**Proteome of freshly isolated human naive T cells (1 to 360 of 5403)**

Naive T cells were purified from human peripheral blood and lysed immediately, without culture. These cells are quiescent: small, non-dividing and with low metabolic activity until antigen triggers activation.

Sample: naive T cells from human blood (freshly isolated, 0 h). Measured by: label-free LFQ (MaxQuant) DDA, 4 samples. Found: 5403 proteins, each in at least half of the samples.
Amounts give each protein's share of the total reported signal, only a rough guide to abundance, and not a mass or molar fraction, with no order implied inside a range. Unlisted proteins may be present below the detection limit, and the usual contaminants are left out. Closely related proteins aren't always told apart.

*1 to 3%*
- ACTG1 – Actin, cytoplasmic 2
- LCP1 – Plastin-2
- MYH9 – Myosin-9
- VIM – Vimentin

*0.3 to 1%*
- ACTN1 – Alpha-actinin-1
- ACTR3 – Actin-related protein 3
- ALDOA – Fructose-bisphosphate aldolase A
- ANXA1 – Annexin A1
- ANXA6 – Annexin A6
- ARHGDIB – Rho GDP-dissociation inhibitor 2
- CAP1 – Adenylyl cyclase-associated protein 1
- CFL1 – Cofilin-1
- CORO1A – Coronin-1A
- EEF1A1/EEF1A1P5 – Elongation factor 1-alpha 1
- EEF2 – Elongation factor 2
- ENO1 – Alpha-enolase
- FLNA – Filamin-A
- GAPDH – Glyceraldehyde-3-phosphate dehydrogenase
- H1-3 – Histone H1.3
- H2AC18/H2AC20 – Histone H2A type 2-A
- H2BC4 – Histone H2B type 1-C/E/F/G/I
- H3-3A/H3-5 – Histone H3.3
- H4C1 – Histone H4
- HMGB1/HMGB1P1 – High mobility group protein B1
- HNRNPA2B1 – Heterogeneous nuclear ribonucleoproteins A2/B1
- HNRNPK – Heterogeneous nuclear ribonucleoprotein K
- HNRNPU – Heterogeneous nuclear ribonucleoprotein U
- HSP90AB1 – Heat shock protein HSP 90-beta
- HSPA8 – Heat shock cognate 71 kDa protein
- LDHA – L-lactate dehydrogenase A chain
- LDHB – L-lactate dehydrogenase B chain
- LMNB1 – Lamin-B1
- MSN – Moesin
- PFN1 – Profilin-1
- PGK1 – Phosphoglycerate kinase 1
- PKM – Pyruvate kinase PKM
- PLEC – Plectin
- PPIA – Peptidyl-prolyl cis-trans isomerase A
- PRKDC – DNA-dependent protein kinase catalytic subunit
- SAMHD1 – Deoxynucleoside triphosphate triphosphohydrolase SAMHD1
- SPTAN1 – Spectrin alpha chain, non-erythrocytic 1
- SPTBN1 – Spectrin beta chain, non-erythrocytic 1
- XRCC5 – X-ray repair cross-complementing protein 5
- XRCC6 – X-ray repair cross-complementing protein 6
- YWHAZ – 14-3-3 protein zeta/delta

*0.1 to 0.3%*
- A0A1W2PNV4 – Actin-related protein 2/3 complex subunit 1A
- A0A1W2PQ51
- ABRACL – Costars family protein ABRACL
- ACO2 – Aconitate hydratase, mitochondrial
- ACTC1/ACTA1 – Actin, alpha cardiac muscle 1
- ACTR2 – Actin-related protein 2
- AHNAK – Neuroblast differentiation-associated protein AHNAK
- AKR1B1 – Aldo-keto reductase family 1 member B1
- ANP32A – Acidic leucine-rich nuclear phosphoprotein 32 family member A
- APEX1 – DNA repair nuclease/redox regulator APEX1
- APOA2 – Apolipoprotein A-II
- APOA4 – Apolipoprotein A-IV
- APOC3 – Apolipoprotein C-III
- APRT – Adenine phosphoribosyltransferase
- ARHGEF1 – Rho guanine nucleotide exchange factor 1
- ARPC2 – Actin-related protein 2/3 complex subunit 2
- ARPC4 – Actin-related protein 2/3 complex subunit 4
- ATIC – Bifunctional purine biosynthesis protein ATIC
- ATP5F1A – ATP synthase F(1) complex subunit alpha, mitochondrial
- ATP5F1B – ATP synthase F(1) complex subunit beta, mitochondrial
- C4A – Complement C4-A
- CALM3/CALM2/CALM1 – Calmodulin-3
- CAND1 – Cullin-associated NEDD8-dissociated protein 1
- CAPZB – F-actin-capping protein subunit beta
- CCT2 – T-complex protein 1 subunit beta
- CCT3 – T-complex protein 1 subunit gamma
- CCT5 – T-complex protein 1 subunit epsilon
- CCT6A – T-complex protein 1 subunit zeta
- CCT7 – T-complex protein 1 subunit eta
- CCT8 – T-complex protein 1 subunit theta
- CLTC – Clathrin heavy chain 1
- CLU – Clusterin
- COTL1 – Coactosin-like protein
- CSE1L – Exportin-2
- CSTB – Cystatin-B
- DDX39B – Spliceosome RNA helicase DDX39B
- DGKA – Diacylglycerol kinase alpha
- DHX9 – ATP-dependent RNA helicase A
- DYNC1H1 – Cytoplasmic dynein 1 heavy chain 1
- EVL – Ena/VASP-like protein
- FBL – rRNA 2'-O-methyltransferase fibrillarin
- GANAB – Neutral alpha-glucosidase AB
- GDI2 – Rab GDP dissociation inhibitor beta
- GNAI2 – Guanine nucleotide-binding protein G(i) subunit alpha-2
- GPI – Glucose-6-phosphate isomerase
- H1-10 – Histone H1.10
- H1-5 – Histone H1.5
- H2AZ1 – Histone H2A.Z
- HCLS1 – Hematopoietic lineage cell-specific protein
- HK1 – Hexokinase-1
- HMGB2 – High mobility group protein B2
- HNRNPA1/HNRNPA1L2 – Heterogeneous nuclear ribonucleoprotein A1
- HNRNPA3 – Heterogeneous nuclear ribonucleoprotein A3
- HNRNPC – Heterogeneous nuclear ribonucleoprotein C
- HNRNPD – Heterogeneous nuclear ribonucleoprotein D0
- HNRNPH1 – Heterogeneous nuclear ribonucleoprotein H
- HNRNPL – Heterogeneous nuclear ribonucleoprotein L
- HNRNPM – Heterogeneous nuclear ribonucleoprotein M
- HNRNPR – Heterogeneous nuclear ribonucleoprotein R
- HNRNPUL2 – Heterogeneous nuclear ribonucleoprotein U-like protein 2
- HP1BP3 – Heterochromatin protein 1-binding protein 3
- HSP90AA1 – Heat shock protein HSP 90-alpha
- HSPA5 – Endoplasmic reticulum chaperone BiP
- HSPD1 – 60 kDa heat shock protein, mitochondrial
- IL16 – Pro-interleukin-16
- ILF3 – Interleukin enhancer-binding factor 3
- IQGAP1 – Ras GTPase-activating-like protein IQGAP1
- KPNB1 – Importin subunit beta-1
- LMNB2 – Lamin-B2
- LSP1 – Lymphocyte-specific protein 1
- LTA4H – Leukotriene A-4 hydrolase
- MACROH2A1 – Core histone macro-H2A.1
- MATR3 – Matrin-3
- MDH1 – Malate dehydrogenase, cytoplasmic
- MDH2 – Malate dehydrogenase, mitochondrial
- MECP2 – Methyl-CpG-binding protein 2
- MYL12A – Myosin regulatory light chain 12A
- MYL6 – Myosin light chain 6
- NCL – Nucleolin
- NONO – Non-POU domain-containing octamer-binding protein
- NOP56 – Nucleolar protein 56
- NPM1 – Nucleophosmin
- NUMA1 – Nuclear mitotic apparatus protein 1
- PARK7 – Parkinson disease protein 7
- PARP1 – Poly [ADP-ribose] polymerase 1
- PCBP1 – Poly(rC)-binding protein 1
- PDIA3 – Protein disulfide-isomerase A3
- PEBP1 – Phosphatidylethanolamine-binding protein 1
- PGAM1 – Phosphoglycerate mutase 1
- PRDX1 – Peroxiredoxin-1
- PRDX2 – Peroxiredoxin-2
- PRDX6 – Peroxiredoxin-6
- PRPF8 – Pre-mRNA-processing-splicing factor 8
- PSME1 – Proteasome activator complex subunit 1
- PSME2 – Proteasome activator complex subunit 2
- PTBP1 – Polypyrimidine tract-binding protein 1
- PTPN6 – Tyrosine-protein phosphatase non-receptor type 6
- PTPRC – Receptor-type tyrosine-protein phosphatase C
- RAC2 – Ras-related C3 botulinum toxin substrate 2
- RACK1 – Small ribosomal subunit protein RACK1
- RAN – GTP-binding nuclear protein Ran
- RPL3 – Large ribosomal subunit protein uL3
- RPL4 – Large ribosomal subunit protein uL4
- RPL6 – Large ribosomal subunit protein eL6
- RPL7 – Large ribosomal subunit protein uL30
- RPL7A – Large ribosomal subunit protein eL8
- RPLP0 – Large ribosomal subunit protein uL10
- RPS12 – Small ribosomal subunit protein eS12
- RPS27A – Ubiquitin-ribosomal protein eS31 fusion protein
- RPS3 – Small ribosomal subunit protein uS3
- RPS3A – Small ribosomal subunit protein eS1
- RPS4X – Small ribosomal subunit protein eS4, X isoform
- RPS5 – Small ribosomal subunit protein uS7
- RPS8 – Small ribosomal subunit protein eS8
- RPS9 – Small ribosomal subunit protein uS4
- RPSA – Small ribosomal subunit protein uS2
- S100A6 – Protein S100-A6
- SEPTIN6 – Septin-6
- SEPTIN7 – Septin-7
- SEPTIN9 – Septin-9
- SERPINB1 – Leukocyte elastase inhibitor
- SERPINB9 – Serpin B9
- SET/SETSIP – Protein SET
- SFPQ – Splicing factor, proline- and glutamine-rich
- SNRNP200 – U5 small nuclear ribonucleoprotein 200 kDa helicase
- SOD1 – Superoxide dismutase [Cu-Zn]
- STAT1 – Signal transducer and activator of transcription 1-alpha/beta
- TAGLN2 – Transgelin-2
- TALDO1 – Transaldolase
- TCP1 – T-complex protein 1 subunit alpha
- TES – Testin
- TKT – Transketolase
- TLN1 – Talin-1
- TMPO – Lamina-associated polypeptide 2, isoform alpha
- TMSB4X – Thymosin beta-4
- TPI1 – Triosephosphate isomerase
- TRIM28 – Transcription intermediary factor 1-beta
- TUBA1B – Tubulin alpha-1B chain
- TUBB4B – Tubulin beta-4B chain
- TUFM – Elongation factor Tu, mitochondrial
- UBA1 – Ubiquitin-like modifier-activating enzyme 1
- VCP – Transitional endoplasmic reticulum ATPase
- WDR1 – WD repeat-containing protein 1
- YWHAB – 14-3-3 protein beta/alpha

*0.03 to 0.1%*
- ABHD14B – Putative protein-lysine deacylase ABHD14B
- ADH5 – Alcohol dehydrogenase class-3
- ALDH9A1 – 4-trimethylaminobutyraldehyde dehydrogenase
- ALDOC – Fructose-bisphosphate aldolase C
- ALYREF – THO complex subunit 4
- ANXA11 – Annexin A11
- ANXA5 – Annexin A5
- ANXA7 – Annexin A7
- APOE – Apolipoprotein E
- ARF3/ARF1 – ADP-ribosylation factor 3
- ARHGAP45 – Rho GTPase-activating protein 45
- ARHGDIA – Rho GDP-dissociation inhibitor 1
- ARPC3 – Actin-related protein 2/3 complex subunit 3
- ARPC5 – Actin-related protein 2/3 complex subunit 5
- CALR – Calreticulin
- CAPNS1 – Calpain small subunit 1
- CAPZA1 – F-actin-capping protein subunit alpha-1
- CCAR2 – Cell cycle and apoptosis regulator protein 2
- CCT4 – T-complex protein 1 subunit delta
- CLIC1 – Chloride intracellular channel protein 1
- CNDP2 – Cytosolic non-specific dipeptidase
- CNN2 – Calponin-2
- COPA – Coatomer subunit alpha
- CS – Citrate synthase, mitochondrial
- CYRIB – CYFIP-related Rac1 interactor B
- DBNL – Drebrin-like protein
- DDB1 – DNA damage-binding protein 1
- DDX1 – ATP-dependent RNA helicase DDX1
- DEK – Protein DEK
- DHX15 – ATP-dependent RNA helicase DHX15
- DIAPH1 – Protein diaphanous homolog 1
- DKC1 – H/ACA ribonucleoprotein complex subunit DKC1
- DNPEP – Aspartyl aminopeptidase
- DOCK2 – Dedicator of cytokinesis protein 2
- DOCK8 – Dedicator of cytokinesis protein 8
- DYNLL2 – Dynein light chain 2, cytoplasmic
- ECHS1 – Enoyl-CoA hydratase, mitochondrial
- EEF1D – Elongation factor 1-delta
- EEF1G – Elongation factor 1-gamma
- EFTUD2 – 116 kDa U5 small nuclear ribonucleoprotein component
- EHD1 – EH domain-containing protein 1
- EIF3A – Eukaryotic translation initiation factor 3 subunit A
- EIF4A1 – Eukaryotic initiation factor 4A-I
- EIF4A3 – Eukaryotic initiation factor 4A-III
- EIF5A/EIF5AL1/EIF5A2 – Eukaryotic translation initiation factor 5A-1
- ELAVL1 – ELAV-like protein 1
- EPRS1 – Bifunctional glutamate/proline--tRNA ligase
- ESYT1 – Extended synaptotagmin-1
- EZR – Ezrin
- FERMT3 – Fermitin family homolog 3
- FUBP1 – Far upstream element-binding protein 1
- FYB1 – FYN-binding protein 1
- GIMAP4 – GTPase, IMAP family member 4
- GLOD4
- GLUD1/GLUD2 – Glutamate dehydrogenase 1, mitochondrial
- GMFG – Glia maturation factor gamma
- GNB1 – Guanine nucleotide-binding protein G(I)/G(S)/G(T) subunit beta-1
- GSR – Glutathione reductase, mitochondrial
- GSTP1 – Glutathione S-transferase P
- H2BC21 – Histone H2B type 2-E
- HADHA – Trifunctional enzyme subunit alpha, mitochondrial
- HBB – Hemoglobin subunit beta
- HCFC1 – Host cell factor 1
- HDGF – Hepatoma-derived growth factor
- HINT1 – Adenosine 5'-monophosphoramidase HINT1
- HNRNPA0 – Heterogeneous nuclear ribonucleoprotein A0
- HNRNPF – Heterogeneous nuclear ribonucleoprotein F
- HSD17B10 – 3-hydroxyacyl-CoA dehydrogenase type-2
- HSPA1B/HSPA1A – Heat shock 70 kDa protein 1B
- HSPA9 – Stress-70 protein, mitochondrial
- IDH2 – Isocitrate dehydrogenase [NADP], mitochondrial
- IFI16 – Gamma-interferon-inducible protein 16
- IGHG1 – Immunoglobulin heavy constant gamma 1
- ILF2 – Interleukin enhancer-binding factor 2
- LASP1 – LIM and SH3 domain protein 1
- MAPRE1 – Microtubule-associated protein RP/EB family member 1
- MIF – Macrophage migration inhibitory factor
- MVP – Major vault protein
- MYO1G – Unconventional myosin-Ig
- NME2/NME2P1 – Nucleoside diphosphate kinase B
- NOP58 – Nucleolar protein 58
- OGDH – 2-oxoglutarate dehydrogenase complex component E1
- PA2G4 – Proliferation-associated protein 2G4
- PABPC1/PABPC3 – Polyadenylate-binding protein 1
- PDCD4 – Programmed cell death protein 4
- PDCD6IP – Programmed cell death 6-interacting protein
- PFKL – ATP-dependent 6-phosphofructokinase, liver type
- PGM2 – Phosphopentomutase
- PHB1 – Prohibitin 1
- PHB2 – Prohibitin-2
- PNP – Purine nucleoside phosphorylase
- PPP1CA – Serine/threonine-protein phosphatase PP1-alpha catalytic subunit
- PPP2R1A – Serine/threonine-protein phosphatase 2A 65 kDa regulatory subunit A alpha isoform
- PRDX3 – Thioredoxin-dependent peroxide reductase, mitochondrial
- PRPF19 – Pre-mRNA-processing factor 19
- PRPS1 – Ribose-phosphate pyrophosphokinase 1
- PSIP1 – PC4 and SFRS1-interacting protein
- PSMA1 – Proteasome subunit alpha type-1
- PSMA5 – Proteasome subunit alpha type-5
- PSMA6 – Proteasome subunit alpha type-6
- PSMD2 – 26S proteasome non-ATPase regulatory subunit 2
- PYGB – Glycogen phosphorylase, brain form
- RBMX – RNA-binding motif protein, X chromosome
- RECQL – ATP-dependent DNA helicase Q1
- RHOA – Transforming protein RhoA
- RNF213 – E3 ubiquitin-protein ligase RNF213
- RNH1 – Ribonuclease inhibitor
- RPA1 – Replication protein A 70 kDa DNA-binding subunit
- RPL10 – Large ribosomal subunit protein uL16
- RPL10A – Large ribosomal subunit protein uL1
- RPL12 – Large ribosomal subunit protein uL11
- RPL13 – Large ribosomal subunit protein eL13
- RPL14 – Large ribosomal subunit protein eL14
- RPL15 – Large ribosomal subunit protein eL15
- RPL17 – Large ribosomal subunit protein uL22
- RPL18 – Large ribosomal subunit protein eL18
- RPL18A – Large ribosomal subunit protein eL20
- RPL19 – Large ribosomal subunit protein eL19
- RPL21 – Large ribosomal subunit protein eL21
- RPL23 – Large ribosomal subunit protein uL14
- RPL23A – Large ribosomal subunit protein uL23
- RPL24 – Large ribosomal subunit protein eL24
- RPL26 – Large ribosomal subunit protein uL24
- RPL27 – Large ribosomal subunit protein eL27
- RPL27A – Large ribosomal subunit protein uL15
- RPL30 – Large ribosomal subunit protein eL30
- RPL5 – Large ribosomal subunit protein uL18
- RPL8 – Large ribosomal subunit protein uL2
- RPL9 – Large ribosomal subunit protein uL6
- RPLP2 – Large ribosomal subunit protein P2
- RPS11 – Small ribosomal subunit protein uS17
- RPS13 – Small ribosomal subunit protein uS15
- RPS14 – Small ribosomal subunit protein uS11
- RPS15A – Small ribosomal subunit protein uS8
- RPS16 – Small ribosomal subunit protein uS9
- RPS18 – Small ribosomal subunit protein uS13
- RPS19 – Small ribosomal subunit protein eS19
- RPS2 – Small ribosomal subunit protein uS5
- RPS20 – Small ribosomal subunit protein uS10
- RPS6 – Small ribosomal subunit protein eS6
- RPS7 – Small ribosomal subunit protein eS7
- RTCB – RNA-splicing ligase RtcB homolog
- SARS1 – Serine--tRNA ligase, cytoplasmic
- SDHA – Succinate dehydrogenase [ubiquinone] flavoprotein subunit, mitochondrial
- SEPTIN1 – Septin-1
- SEPTIN2 – Septin-2
- SF3B1 – Splicing factor 3B subunit 1
- SF3B3 – Splicing factor 3B subunit 3
- SH3KBP1 – SH3 domain-containing kinase-binding protein 1
- SLC25A3 – Solute carrier family 25 member 3
- SLC25A6 – ADP/ATP translocase 3
- SLFN5 – Schlafen family member 5
- SMC1A – Structural maintenance of chromosomes protein 1A
- SMCHD1 – Structural maintenance of chromosomes flexible hinge domain-containing protein 1
- SND1 – Staphylococcal nuclease domain-containing protein 1
- SNU13 – NHP2-like protein 1
- SRP14 – Signal recognition particle 14 kDa protein
- SRSF1 – Serine/arginine-rich splicing factor 1
- SRSF3 – Serine/arginine-rich splicing factor 3
- SSB – Lupus La protein
- STIP1 – Stress-induced-phosphoprotein 1
- SUB1 – Activated RNA polymerase II transcriptional coactivator p15
- SUN2 – SUN domain-containing protein 2
- TSN – Translin
- TWF2 – Twinfilin-2
- UBE2I – SUMO-conjugating enzyme UBC9
- UBE2N – Ubiquitin-conjugating enzyme E2 N
- UQCRC2 – Cytochrome b-c1 complex subunit 2, mitochondrial
- USP5 – Ubiquitin carboxyl-terminal hydrolase 5
- YWHAE – 14-3-3 protein epsilon
- ZAP70 – Tyrosine-protein kinase ZAP-70

Actin, myosin-9, vimentin and plastin-2 lead the list, followed by histones and glycolytic enzymes. The high rank of chromatin proteins fits a small cell with little cytoplasm. SAMHD1 and the DNA repair proteins Ku70, Ku80 and DNA-PKcs are also prominent.